== APZ42_017100 (CHK domain-containing protein) in Daphnia magna ==

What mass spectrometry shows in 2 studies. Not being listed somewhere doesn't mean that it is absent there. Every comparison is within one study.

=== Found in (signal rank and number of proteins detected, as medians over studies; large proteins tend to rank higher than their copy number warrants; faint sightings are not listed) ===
- gut  #510 of 5000 (1 study)
- whole organism  #1500 of 2300 (1 study)
- whole body  #2000 of 4400 (1 study)